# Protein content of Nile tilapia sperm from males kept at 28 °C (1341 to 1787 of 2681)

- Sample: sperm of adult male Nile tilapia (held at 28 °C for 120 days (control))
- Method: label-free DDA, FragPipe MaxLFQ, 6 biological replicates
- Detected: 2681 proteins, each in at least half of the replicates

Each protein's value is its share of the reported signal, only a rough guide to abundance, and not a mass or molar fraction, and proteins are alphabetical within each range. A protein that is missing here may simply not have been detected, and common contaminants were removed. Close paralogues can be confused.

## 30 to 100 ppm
- A0A669AX16 Calpain catalytic domain-containing protein
- A0A669AXX7 Tpd52 like 2b
- A0A669B154 Cytochrome c oxidase subunit FA4
- A0A669BBN0 von Willebrand factor A domain containing 5A
- A0A669BMI0 Uncharacterized protein
- A0A669CDY0 Protein kinase domain-containing protein
- A0A669CHH0 EGF-like domain-containing protein
- A0A669D323 Translocase of outer mitochondrial membrane 34
- A0A669D7A9 Small integral membrane protein 11A
- A0A669DER9 Si:ch211-103n10.5
- A0A669E3I3 L1 transposable element RRM domain-containing protein
- abhd11 sn-1-specific diacylglycerol lipase ABHD11 [I3JQ62]
- abhd13 Protein ABHD13 [I3KX89]
- acaca acetyl-CoA carboxylase [A0A669B0Z6]
- acadsb Short/branched chain specific acyl-CoA dehydrogenase, mitochondrial [A0A669B704]
- acadvl Acyl-CoA dehydrogenase very long chain [A0A669DJ32]
- actn1 Actinin, alpha 1 [A0A669EEQ4]
- ACTN4 Actinin alpha 4 [I3IYH4]
- agpat2 1-acyl-sn-glycerol-3-phosphate acyltransferase [I3JZ01]
- AHI1 Jouberin [I3IWA8]
- aimp1a Aminoacyl tRNA synthetase complex interacting multifunctional protein 1a [I3KLT7]
- aldh3b1 Aldehyde dehydrogenase [A0A669E0F4]
- alg12 Mannosyltransferase [A0A669B4K7]
- alg8 Alpha-1,3-glucosyltransferase [A0A669D7B4]
- anxa11a Annexin [A0A669BXJ9]
- anxa3b Annexin [I3J7N1]
- ap1b1 AP complex subunit beta [A0A669C5R2]
- ap1m1 AP-1 complex subunit mu-1 [A0A669E3K3]
- APOOL MICOS complex subunit [A0A669BFM1]
- ARHGDIA Rho GDP-dissociation inhibitor 1 [A0A669CK98]
- arih1 RBR-type E3 ubiquitin transferase [A0A669C7D0]
- arl1 ADP-ribosylation factor-like protein 1 [I3JUC4]
- asl Argininosuccinate lyase [A0A669CKS9]
- asmtl Acetylserotonin O-methyltransferase-like [A0A669BTH3]
- aspscr1 ASPSCR1 tether for SLC2A4, UBX domain containing [I3KR99]
- ATP1A1 Sodium/potassium-transporting ATPase subunit alpha [I3K3G3]
- atp6ap2 Renin receptor [A0A669B3E1]
- atp6v1ba Vacuolar proton pump subunit B [A0A669BYJ0]
- auh AU RNA binding protein/enoyl-CoA hydratase [A0A669B7G6]
- bag5 BAG family molecular chaperone regulator 5 [A0A669CRJ5]
- bbox1 gamma-butyrobetaine dioxygenase [I3JET2]
- bdh2 Dehydrogenase/reductase SDR family member 6 [I3KB31]
- bnip1b BCL2 interacting protein 1 [I3JPS7]
- bpnt1 3'(2'),5'-bisphosphate nucleotidase 1 [A0A669CZW8]
- c18h3orf33 Chromosome 3 open reading frame 33 [I3JYX8]
- c2cd5 C2 domain-containing protein 5 [A0A669B690]
- cap1 Adenylyl cyclase-associated protein [A0A669C2I5]
- capzb F-actin-capping protein subunit beta [A0A669DIZ3]
- ccdc28a Coiled-coil domain containing 28A [I3K3K7]
- ccdc90b Coiled-coil domain containing 90B [A0A669CP07]
- ccs Superoxide dismutase copper chaperone [A0A669DIP2]
- cdc34a E2 ubiquitin-conjugating enzyme [A0A669DH35]
- cdipt CDP-diacylglycerol--inositol 3-phosphatidyltransferase [I3JSH4]
- CEBPZOS CEBPZ opposite strand [A0A669CTZ8]
- cep20 Centrosomal protein 20 [A0A669EHU1]
- cep295 Centrosomal protein of 295 kDa-like domain-containing protein [A0A669C540]
- cep41 Centrosomal protein 41 [I3J7Q4]
- CEP78 Centrosomal protein 78 [I3KAQ7]
- cep83 Centrosomal protein 83 [I3K155]
- cfap126 Protein Flattop [A0A669CCR3]
- cfap161 Cilia and flagella associated protein 161 [A0A669BHF4]
- cfap92 Si:dkey-57n24.6 [I3J5H0]
- cfl1l Cofilin 1 (non-muscle), like [I3JUP2]
- chid1 Chitinase domain-containing protein 1 [A0A669E1L4]
- chkb Ethanolamine kinase [A0A669E020]
- ckma creatine kinase [A0A669D7I3]
- cltb Clathrin light chain [A0A669BIZ6]
- cmtm7 CKLF-like MARVEL transmembrane domain containing 7 [I3J0U9]
- coasy Bifunctional coenzyme A synthase [I3KH41]
- copa Coatomer subunit alpha [I3KDA2]
- copb2 Coatomer subunit beta' [I3JW37]
- cope Coatomer subunit epsilon [I3J0B6]
- cops5 COP9 signalosome complex subunit 5 [A0A669C952]
- COPS6 COP9 signalosome complex subunit 6 [A0A669BMK3]
- cops7a COP9 constitutive photomorphogenic homolog subunit 7A [I3K5K0]
- cops8 COP9 signalosome complex subunit 8 [I3JLX5]
- copz1 Coatomer subunit zeta [A0A669D7T2]
- COQ4 Ubiquinone biosynthesis protein COQ4 homolog, mitochondrial [I3J415]
- cp Hephaestin [I3JNN4]
- crat Carnitine O-acetyltransferase [A0A669C4X6]
- cryz Zeta-crystallin [A0A669CSA0]
- csnk1a1 Casein kinase I isoform alpha [A0A669C9M6]
- ctdnep1 protein-serine/threonine phosphatase [I3KRW7]
- cul1 Cullin-1 [I3KMB9]
- cyb5a Cytochrome b5 [I3K6U1]
- cyfip1 Cytoplasmic FMR1-interacting protein [A0A669DJ41]
- cyldl Ubiquitin carboxyl-terminal hydrolase CYLD [A0A669BXW0]
- dctn5 Dynactin subunit 5 [I3KF59]
- dctn6 Dynactin subunit 6 [A0A669EF39]
- ddhd2 DDHD domain containing 2 [A0A669CA28]
- ddt glutathione transferase [I3KP17]
- ddx3xa RNA helicase [A0A669BJ03]
- decr1 2,4-dienoyl-CoA reductase [(3E)-enoyl-CoA-producing], mitochondrial [A0A669BYF7]
- dhrs12 Dehydrogenase/reductase (SDR family) member 12 [A0A669FBN4]
- dhrs12la Dehydrogenase/reductase 12-like a [I3KBE8]
- dlec1 DLEC1 cilia and flagella associated protein [A0A669D5C2]
- dnaja2b DnaJ homolog subfamily A member 2 [A0A669DFH2]
- dnajb11 DnaJ homolog subfamily B member 11 [I3K890]
- dnajc10 Endoplasmic reticulum disulfide reductase DNAJC10 [I3KH56]
- DNAJC13 DnaJ heat shock protein family (Hsp40) member C13 [A0A669B7G9]
- dnajc5ab DnaJ homolog subfamily C member 5 [I3KC72]
- dpy19l1l Dpy-19-like 1, like (H. sapiens) [I3JHH9]
- dpysl3 Dihydropyrimidinase like 3 [A0A669BRP5]
- ears2 Nondiscriminating glutamyl-tRNA synthetase EARS2, mitochondrial [A0A669F1B5]
- ech1 Delta(3,5)-Delta(2,4)-dienoyl-CoA isomerase, mitochondrial [A0A669B2M3]
- echdc2 Enoyl CoA hydratase domain containing 2 [A0A669D930]
- edc4 Enhancer of mRNA-decapping protein 4 [A0A669D575]
- eef1a1l2 Elongation factor 1-alpha [A0A669B869]
- efemp1 EGF-containing fibulin-like extracellular matrix protein 2 [I3KQ52]
- eif2s1b Eukaryotic translation initiation factor 2 subunit 1 [I3JF24]
- eif5a Eukaryotic translation initiation factor 5A [A0A669D6B3]
- ELOVL7 Elongation of very long chain fatty acids protein 7 [I3KD13]
- enkur Enkurin, TRPC channel interacting protein [A0A669CYH8]
- epcam Epithelial cell adhesion molecule [A0A669D2W1]
- eprs1 Bifunctional glutamate/proline--tRNA ligase [A0A669EJB2]
- eps15 Epidermal growth factor receptor pathway substrate 15 [A0A669E469]
- eps15l1a Epidermal growth factor receptor pathway substrate 15 like 1 [I3JLC9]
- erp44 Endoplasmic reticulum protein 44 [A0A669CP63]
- etf1 Eukaryotic peptide chain release factor subunit 1 [A0A669B6D9]
- f2 Prothrombin [I3JR01]
- fabp7a Cellular retinoic acid-binding protein 1 [I3IYI6]
- fam210ab Family with sequence similarity 210 member Ab [A0A669DLJ2]
- fam98b Family with sequence similarity 98 member B [I3IYU3]
- faua FAU ubiquitin like and ribosomal protein S30 fusion a [A0A669BYG0]
- fgb Fibrinogen beta chain [A0A669C061]
- fgg Fibrinogen gamma chain [I3JVB3]
- fitm2 Fat storage inducing transmembrane protein 2 [I3KI53]
- fkbp1aa peptidylprolyl isomerase [I3IXF2]
- fkbp2 peptidylprolyl isomerase [A0A669B3U5]
- FTH1 Ferritin [A0A669CI66]
- furina Furin (paired basic amino acid cleaving enzyme) a [A0A669B9L7]
- gart Trifunctional purine biosynthetic protein adenosine-3 [I3J0F6]
- gba2 Non-lysosomal glucosylceramidase [A0A669CIP9]
- gdap1 Ganglioside-induced differentiation-associated protein 1 [I3KA48]
- get3 Guided entry of tail-anchored proteins factor 3, ATPase [I3KRS7]
- get4 Golgi to ER traffic protein 4 homolog [A0A669C894]
- glod4 Glyoxalase domain-containing protein 4 [A0A669BJ45]
- glrx2 Glutaredoxin-2, mitochondrial [I3JY28]
- gnmt Glycine N-methyltransferase [I3JNF6]
- gnpda2 Glucosamine-6-phosphate isomerase [A0A669CMV1]
- gpd2 Glycerol-3-phosphate dehydrogenase, mitochondrial [A0A669DHF4]
- grsf1 G-rich RNA sequence binding factor 1 [I3K9F5]
- GSTO1 Glutathione S-transferase omega [I3IV55]
- hadhaa Trifunctional enzyme subunit alpha, mitochondrial [A0A669BR06]
- haus1 HAUS augmin-like complex, subunit 1 [I3JAJ9]
- haus8 HAUS augmin-like complex subunit 8 [I3J1J2]
- hdac10 Histone deacetylase 10 [I3JQB4]
- hddc3 Guanosine-3',5'-bis(diphosphate) 3'-pyrophosphohydrolase MESH1 [I3JIW0]
- hexd beta-N-acetylhexosaminidase [A0A669D174]
- higd1a HIG1 domain family member 1A, mitochondrial [I3JSQ9]
- hikeshi Protein Hikeshi [I3KYD9]
- HINT1 Histidine triad nucleotide binding protein 1 [I3IWZ9]
- hmgcl hydroxymethylglutaryl-CoA lyase [I3JN26]
- hmox2b heme oxygenase (biliverdin-producing) [I3JCF3]
- hp1bp3 Heterochromatin protein 1-binding protein 3 [I3IW99]
- hpcal1 Hippocalcin-like protein 1 [I3J3F6]
- HRAS GTPase KRas [A0A669DUQ4]
- hsd17b8 (3R)-3-hydroxyacyl-CoA dehydrogenase [I3KVU0]
- hyi Putative hydroxypyruvate isomerase [A0A669C830]
- I3JC62 Ig-like domain-containing protein
- I3JKN8 Uncharacterized protein
- I3KEU2 VWFD domain-containing protein
- I3KYU4 MICOS complex subunit
- I3KZX3 Solute carrier family 25 member 51b
- icmt Protein-S-isoprenylcysteine O-methyltransferase [I3KNH5]
- idh1 Isocitrate dehydrogenase [A0A669B5M7]
- ift22 Intraflagellar transport protein 22 homolog [I3JS67]
- IFT43 Intraflagellar transport 43 [A0A669CN45]
- iqcb1 IQ motif containing B1 [A0A669F8G1]
- iqcg Dynein regulatory complex protein 9 [I3IUC0]
- iqck IQ motif containing K [A0A669DQA6]
- isca1 Iron-sulfur cluster assembly 1 homolog, mitochondrial [A0A669E4N2]
- ist1 IST1 homolog [A0A669CK28]
- jagn1a Jagunal homolog 1a [A0A669D045]
- josd2 Josephin-2 [I3K4N5]
- KCTD1 Potassium channel tetramerization domain containing 1 [A0A669DCK3]
- kiaa1328 Zgc:162344 [I3KTQ7]
- kng1 Kininogen-1 [I3JNT9]
- ktn1 Kinectin 1 [A0A669CXX5]
- l2hgdh L-2-hydroxyglutarate dehydrogenase, mitochondrial [I3IVG9]
- LACTB2 Endoribonuclease LACTB2 [I3KCD2]
- lancl1 Glutathione S-transferase LANCL1 [A0A669CEA8]
- lancl2 LanC-like protein 2 [A0A669CM37]
- lcp1 Lymphocyte cytosolic protein 1 (L-plastin) [A0A669BBU3]
- lg3h20orf27 Adipose secreted signaling protein [A0A669BHW5]
- lg7h18orf54 Lung adenoma susceptibility protein 2 [I3K454]
- lig3 DNA ligase [A0A669BAN8]
- lmf2a Lipase maturation factor [A0A669BP16]
- LOC100690683 Direct IAP-binding protein with low pI [A0A669BHD4]
- LOC100690945 Signal transducer and activator of transcription [A0A669B752]
- LOC100692392 small monomeric GTPase [I3J5G6]
- LOC100692598 Retinol dehydrogenase 7 [I3K1C7]
- LOC100692805 Thioredoxin [I3K536]
- LOC100693558 Mitochondrial nucleoid factor 1 [A0A669BPC1]
- LOC100695030 Sorting nexin 4 [A0A669F8Y5]
- LOC100695351 Retinoblastoma binding protein 4, like [A0A669EMZ4]
- LOC100695799 Leukocyte elastase inhibitor [I3KNE2]
- LOC100696271 Cytochrome c, somatic b [A0A669EGF5]
- LOC100697822 Ras-related protein Rab-14 [I3IVR9]
- LOC100698692 Vitellogenin-1 [I3JK86]
- LOC100698939 Cytochrome P450, family 20, subfamily A, polypeptide 1 [I3K347]
- LOC100698967 Glycerol-3-phosphate dehydrogenase [A0A669DNX4]
- LOC100699133 Calcium-transporting ATPase [A0A669BT94]
- LOC100699358 Carboxylic ester hydrolase [A0A669F055]
- LOC100699899 Multifunctional fusion protein [I3K4Z7]
- LOC100699966 NAD(P) transhydrogenase, mitochondrial [A0A669AZG5]
- LOC100700077 acyl-CoA (8-3)-desaturase [A0A669BP60]
- LOC100700971 ATPase H+ transporting accessory protein 1b [I3KI82]
- LOC100700974 Complement C3 [A0A669BCM3]
- LOC100701568 Copine 3 [A0A669EC82]
- LOC100701787 E2 ubiquitin-conjugating enzyme [A0A669B7Q8]
- LOC100701839 Copine-3 [A0A669B196]
- LOC100702191 Acrosin [I3K1K4]
- LOC100702486 Ceramide transfer protein [A0A669DNB1]
- LOC100702804 Coiled-coil domain-containing protein 42 homolog [A0A669DTP1]
- LOC100703339 Si:ch211-129c21.1 [I3KTU1]
- LOC100703352 small monomeric GTPase [I3KQI8]
- LOC100704859 ADP-ribosylation factor 6 [A0A669CNP2]
- LOC100705065 Splicing factor, arginine/serine-rich 1 [I3JB75]
- LOC100705764 Myosin-9 [A0A669CLZ4]
- LOC100705898 V-type proton ATPase subunit [A0A669AX21]
- LOC100706682 ATP-dependent RNA helicase DHX15 [I3KAV1]
- LOC100707214 Junction plakoglobin a [A0A669AWV7]
- LOC100708570 Barrier-to-autointegration factor-like protein [I3J023]
- LOC100708903 Carboxypeptidase A1 [A0A669BTI9]
- LOC100710431 Paraoxonase [I3J3S6]
- LOC100711235 NAD(P)-binding domain-containing protein [A0A669EGM9]
- LOC100711636 Epoxide hydrolase [I3JUQ8]
- LOC100712032 Centrosomal protein of 55 kDa [I3KQ64]
- LOC100712102 Thyroxine-binding globulin [I3JXF1]
- LOC102078047 Acrosin [I3JY76]
- LOC102079651 Ig-like domain-containing protein [I3J8M9]
- LOC102079935 non-specific serine/threonine protein kinase [A0A669CYU6]
- LOC102080582 26S proteasome non-ATPase regulatory subunit 4 [A0A669D4M9]
- LOC102080953 DUF4200 domain-containing protein [I3JC95]
- LOC102081483 Ubiquitin-conjugating enzyme E2 variant 1 [A0A669DLW2]
- LOC102082621 Succinate-semialdehyde dehydrogenase [A0A669AVF7]
- LOC109194350 Uncharacterized LOC109194350 [A0A669E6D4]
- LOC109194363 Adenylosuccinate lyase [A0A669CEV5]
- LOC109194555 Fatty-acid amide hydrolase 1 [A0A669C3Y6]
- LOC109195675 Solute carrier family 3 member 2a [A0A669AWQ8]
- LOC109200679 Ladderlectin-like [A0A669CAU0]
- lrguk Leucine rich repeats and guanylate kinase domain containing [I3K0H2]
- lypla1 Acyl-protein thioesterase 1 [I3JFT3]
- m6pr Cation-dependent mannose-6-phosphate receptor [A0A669CQX2]
- maip1 Matrix AAA peptidase interacting protein 1 [A0A669FBD6]
- manf Mesencephalic astrocyte-derived neurotrophic factor [I3KQG6]
- mcur1 Diphthamide biosynthesis 2 [A0A669CIW3]
- METRN Meteorin, glial cell differentiation regulator [A0A669BS91]
- mffa Mitochondrial fission factor [A0A669ESB6]
- micos10 MICOS complex subunit MIC10 [I3KRT6]
- micu3a Mitochondrial calcium uptake family member 3 [I3KH61]
- miip Migration and invasion inhibitory protein [A0A669DIY3]
- mipep Mitochondrial intermediate peptidase [A0A669E0N6]
- mks1 MKS transition zone complex subunit 1 [A0A669BWP8]
- mlycd Malonyl-CoA decarboxylase, mitochondrial [A0A669CXR8]
- morc2 MORC family CW-type zinc finger 2 [I3K7J4]
- morn3 MORN repeat-containing protein 3 [I3K8K8]
- MPHOSPH9 M-phase phosphoprotein 9 [I3KDY8]
- mrpl15 Large ribosomal subunit protein uL15m [I3JFT5]
- mrpl18 Large ribosomal subunit protein uL18m [A0A669E0F6]
- mrpl2 Large ribosomal subunit protein uL2m [I3JV63]
- MRPL21 Large ribosomal subunit protein bL21m [I3KY08]
- mrpl23 Large ribosomal subunit protein uL23m [A0A669DRS6]
- mrpl24 Large ribosomal subunit protein uL24m [I3KUU3]
- mrpl27 Large ribosomal subunit protein bL27m [A0A669BJN3]
- mrpl30 Large ribosomal subunit protein uL30m [A0A669B374]
- mrpl38 Large ribosomal subunit protein mL38 [I3KUA3]
- MRPL41 Mitochondrial ribosomal protein L41 [I3KZQ0]
- mrpl46 Large ribosomal subunit protein mL46 [A0A669FC70]
- mrpl47 Large ribosomal subunit protein uL29m [A0A669EPL0]
- mrps17 Small ribosomal subunit protein uS17m [A0A669BZI6]
- mrps25 Small ribosomal subunit protein mS25 [I3KKU6]
- mrps27 Small ribosomal subunit protein mS27 [A0A669CRJ3]
- mrps30 Mitochondrial ribosomal protein S30 [A0A669D771]
- mrps31 Small ribosomal subunit protein mS31 [I3JD91]
- mrps33 Small ribosomal subunit protein mS33 [A0A669BS74]
- mrps5 Small ribosomal subunit protein uS5m [I3IXW6]
- mrps7 Small ribosomal subunit protein uS7m [I3J1R8]
- mrps9 Small ribosomal subunit protein uS9m [I3K727]
- msto1 Protein misato homolog 1 [I3K832]
- mtch2 Mitochondrial carrier homolog 2 [A0A669B004]
- mtpn Myotrophin [A0A669CB14]
- mzt2b Mitotic spindle organizing protein 2B [I3KE64]
- nadk2 NAD kinase 2, mitochondrial [I3JZ54]
- ncs1 Neuronal calcium sensor 1 [A0A669E328]
- ndufs6 NADH dehydrogenase [ubiquinone] iron-sulfur protein 6, mitochondrial [I3JLL6]
- ndufs8a NADH dehydrogenase [ubiquinone] iron-sulfur protein 8, mitochondrial [I3KGI6]
- nphp1 Nephronophthisis 1 [A0A669EWR9]
- nt5c3a 5'-nucleotidase [A0A669AY30]
- nt5dc3 5'-nucleotidase domain containing 3 [A0A669BEJ6]
- nup35 Nucleoporin NUP53 [I3KH64]
- nup50 Nuclear pore complex protein Nup50 [I3JKQ1]
- nup88 Nucleoporin 88 [I3KZS6]
- ociad2 OCIA domain containing 2 [I3J4M7]
- osbpl11 Oxysterol-binding protein [I3K6Z8]
- osbpl9 Oxysterol-binding protein [A0A669BCS2]
- pa2g4b Proliferation-associated 2G4, b [I3K2G4]
- pacsin2 Protein kinase C and casein kinase substrate in neurons 2 [I3JZP5]
- park7 protein deglycase [A0A669CR78]
- pcyt1aa choline-phosphate cytidylyltransferase [A0A669C0N4]
- pdcd6ip Programmed cell death 6-interacting protein [I3J204]
- pdk1 Protein-serine/threonine kinase [A0A669AYQ9]
- pdk4 Protein-serine/threonine kinase [A0A669AXU6]
- pdp2 Putative pyruvate dehydrogenase phosphatase isoenzyme 2 [I3KCB3]
- pfn2 Profilin [A0A669DVI7]
- PIP4K2B 1-phosphatidylinositol-5-phosphate 4-kinase [A0A669BAI1]
- PITPNM2 Phosphatidylinositol transfer protein membrane associated 2 [A0A669BFR6]
- pnpla4 PNPLA domain-containing protein [A0A669DLI5]
- ppcs Phosphopantothenate--cysteine ligase [I3J7V0]
- ppl Periplakin [A0A669BZN2]
- ppp6c Serine/threonine-protein phosphatase [I3JZ68]
- ppp6r3 Protein phosphatase 6, regulatory subunit 3 [A0A669BSN1]
- prdx4 thioredoxin-dependent peroxiredoxin [A0A669BQZ1]
- prdx5 Peroxiredoxin-5 [A0A669BSL3]
- prep Prolyl endopeptidase [A0A669ESC3]
- prkacaa cAMP-dependent protein kinase [A0A669BDI5]
- prkar2b Protein kinase cAMP-dependent type II regulatory subunit beta [A0A669AV10]
- prkcaa Protein kinase C [A0A669AWY0]
- prodhb Proline dehydrogenase [A0A669BMJ2]
- prps1b ribose-phosphate diphosphokinase [A0A669B7A2]
- PSMD11 Proteasome 26S subunit, non-ATPase 11 [A0A669FB78]
- psmf1 Proteasome inhibitor PI31 subunit [I3JCK5]
- pter N-acetyltaurine hydrolase [I3JSA4]
- pygl Alpha-1,4 glucan phosphorylase [A0A669BSK7]
- qars1 Glutamine--tRNA ligase [A0A669EGU5]
- qdpra Dihydropteridine reductase [I3IYE7]
- qng1 Queuosine 5'-phosphate N-glycosylase/hydrolase [I3KCQ0]
- RAB41 RAB41, member RAS onco family [A0A669DXR5]
- rab5ab small monomeric GTPase [A0A669BIJ7]
- rab5if RAB5 interacting factor [I3KLI6]
- RAC2 small monomeric GTPase [A0A669CHL8]
- RALB small monomeric GTPase [I3J997]
- rbp4 Plasma retinol-binding protein II [A0A669DI92]
- rcc1l RCC1 like [A0A669DIW4]
- rce1a CAAX prenyl protease 2 [A0A669BMS6]
- rfc3 Replication factor C subunit 3 [I3K471]
- rfc4 Replication factor C subunit 4 [I3KSR2]
- rnasekb Ribonuclease, RNase K b [A0A669BVG8]
- rock1 Rho-associated protein kinase 1 [A0A669E2R0]
- rpl10 Ribosomal protein L10 [A0A669BJN2]
- rpl24 Large ribosomal subunit protein eL24 [A0A669BNA5]
- RPL38 Large ribosomal subunit protein eL38 [I3JMG5]
- rps29 Small ribosomal subunit protein uS14 [A0A669F375]
- rps6ka3b Ribosomal protein S6 kinase [A0A669BK51]
- rpsa Small ribosomal subunit protein uS2 [A0A669B6R5]
- s100v2 S100/CaBP-9k-type calcium binding subdomain domain-containing protein [A0A669D499]
- samm50 SAMM50 sorting and assembly machinery component [A0A669DS18]
- sar1aa small monomeric GTPase [A0A669B6U9]
- saxo4 Stabilizer of axonemal microtubules 4 [A0A669DQS9]
- scamp1 Secretory carrier-associated membrane protein [I3KED7]
- SCAMP2 Secretory carrier-associated membrane protein [I3KEZ6]
- scinlb Macrophage-capping protein [A0A669E6B9]
- sclt1 Sodium channel and clathrin linker 1 [I3J6A0]
- sdr39u1 Short chain dehydrogenase/reductase family 39U, member 1 [I3KDB9]
- sdsl L-serine ammonia-lyase [A0A669EQA8]
- sec23b Protein transport protein SEC23 [A0A669CN95]
- sec31b Protein transport protein Sec31A [I3KGK6]
- selenoi Ethanolaminephosphotransferase 1 [A0A669DCV7]
- selenot1a Selenoprotein T [A0A669EG78]
- serpind1 Serpin peptidase inhibitor, clade D (heparin cofactor), member 1 [I3KA95]
- serpinf1 Serpin domain-containing protein [A0A669CE11]
- SET SET nuclear proto-oncogene [A0A669DV41]
- sh3glb1a SH3-domain GRB2-like endophilin B1a [I3JAQ8]
- si:ch211-11k18.4 Si:ch211-11k18.4 [I3KTI8]
- si:dkey-16l2.16 Ras-related protein Rab-35 [I3JSM2]
- si:dkey-174n20.1 Si:dkey-174n20.1 [A0A669CGH8]
- slc25a26 Mitochondrial S-adenosylmethionine carrier protein [I3KX04]
- slc25a4 ADP/ATP translocase [A0A669B2U2]
- slc25a46 Solute carrier family 25 member 46 [A0A669BBC3]
- slc26a5 Solute carrier family 26 member 5 [A0A669E6T2]
- slc33a1 Acetyl-coenzyme A transporter 1 [I3JDJ3]
- slc35e3 Solute carrier family 35 member E3 [I3KNI0]
- slc38a10 Solute carrier family 38 member 10 [A0A669D5H0]
- slc44a2 Choline transporter-like protein [A0A669DIR0]
- slc7a3a Solute carrier family 7 member 3a [A0A669BI47]
- slirp SRA stem-loop interacting RNA binding protein [A0A669DH81]
- SMIM7 Small integral membrane protein 7 [A0A669E573]
- smpd5 sphingomyelin phosphodiesterase [A0A669D9U9]
- snrpb Small nuclear ribonucleoprotein-associated protein [A0A669D9S0]
- SNRPF Small nuclear ribonucleoprotein F [A0A669E8X6]
- snx3 Sorting nexin-3 [I3K6G6]
- spag8 Sperm associated antigen 8 [A0A669ENR0]
- spata17 Spermatogenesis associated 17 [I3KKK0]
- spata4 Spermatogenesis associated 4 [A0A669D609]
- sqor Sulfide:quinone oxidoreductase, mitochondrial [A0A669E3J6]
- srp14 Signal recognition particle 14 kDa protein [A0A669B7J7]
- srsf1a Serine and arginine rich splicing factor 1a [I3K607]
- SRSF3 Serine/arginine-rich splicing factor 3 [I3J8X5]
- ssna1 Sjogren syndrome nuclear autoantigen 1 [A0A669B1I5]
- ssr1 Translocon-associated protein subunit alpha [I3KI17]
- st6galnac alpha-N-acetylgalactosaminide alpha-2,6-sialyltransferase [I3KNP6]
- stxbp2 Syntaxin binding protein 2 [I3J0C2]
- styxl1 Serine/threonine/tyrosine interacting-like 1 [I3JSM9]
- taldo1 Transaldolase [A0A669DG20]
- tars2 threonine--tRNA ligase [I3JGT0]
- tbc1d17 TBC1 domain family member 15 [A0A669DLE6]
- tbca Tubulin-specific chaperone A [I3KEB6]
- tbcb Tubulin folding cofactor B [A0A669EI37]
- tbcd Tubulin-specific chaperone D [A0A669CQB2]
- tbtbp Putative TBT binding protein [I3J7X9]
- tchp Trichoplein keratin filament-binding protein [I3K745]
- tctn2 Tectonic family member 2 [I3K6U3]
- tctn3 Uncharacterized protein [I3K016]
- tex47 BLUF domain-containing protein [I3KP64]
- tgfbr3 Transforming growth factor, beta receptor III [A0A669B6B9]
- thop1 Thimet oligopeptidase [A0A669BT44]
- tm9sf5 Transmembrane 9 superfamily member [A0A669BRG1]
- tmem126a Transmembrane protein 126A [I3KYI2]
- TMEM128 Transmembrane protein 128 [A0A669C8N8]
- TMEM167A Protein kish [A0A669DEA1]
- tmem167b Protein kish [A0A669BE92]
- tmem17 Transmembrane protein 17 [I3JWC7]
- tmem201 Transmembrane protein 201 [I3J2A4]
- tmem33 Transmembrane protein 33 [I3IYN0]
- tmem67 Transmembrane protein 67 [I3JFI5]
- tor3a Torsin family 3, member A [I3J0U3]
- tprb Nucleoprotein TPR [A0A669F8X2]
- trmt1 tRNA (guanine(26)-N(2))-dimethyltransferase [A0A669CU31]
- trnt1 tRNA nucleotidyl transferase, CCA-adding, 1 [A0A669B9N0]
- tsta3 GDP-L-fucose synthase [A0A669F0W8]
- ttc21b Tetratricopeptide repeat domain 21B [A0A669CW97]
- tubb1 Tubulin beta chain [I3K020]
- tubgcp5 Gamma-tubulin complex component [I3JA83]
- tyw1 S-adenosyl-L-methionine-dependent tRNA 4-demethylwyosine synthase TYW1 [A0A669BYK6]
- uba6 Ubiquitin-like modifier-activating enzyme 6 [A0A669CNE9]
- ube2l3a E2 ubiquitin-conjugating enzyme [A0A669AW43]
- ublcp1 Ubiquitin-like domain-containing CTD phosphatase 1 [I3JPP7]
- ubr4 Ubiquitin protein ligase E3 component n-recognin 4 [I3J104]
- uchl3 Ubiquitin carboxyl-terminal hydrolase [A0A669DP76]
- uchl5 Ubiquitin carboxyl-terminal hydrolase [A0A669C9G3]
- ufl1 E3 UFM1-protein ligase 1 [I3JZG7]
- UNC79 Unc-79 homolog, NALCN channel complex subunit [I3KW79]
- uqcrc2b Ubiquinol-cytochrome c reductase core protein 2b [I3KV40]
- vac14 Protein VAC14 homolog [I3KYP5]
- vcl Vinculin [A0A669ED67]
- vps28 Vacuolar protein sorting-associated protein 28 homolog [A0A669CRL8]
- vps4a vesicle-fusing ATPase [A0A669B6N7]
- wdr26b WD repeat-containing protein 26 [A0A669DW01]
- wdr54 WD repeat domain 54 [I3KG43]
- wdr93 WD repeat domain 93 [I3J320]
- ywhag1 Tyrosine 3-monooxygenase/tryptophan 5-monooxygenase activation protein gamma [I3K4I3]
- zftraf1 Zinc finger TRAF-type-containing protein 1 [I3J200]
- zgc:152830 Zgc:152830 [I3KAK5]
- zgc:85777 medium-chain acyl-CoA dehydrogenase [A0A669BK25]
- zhx2a TBC1 domain family member 31 [A0A669EN09]
- zmp:0000000755 Phosphofurin acidic cluster sorting protein 2 [A0A669BR40]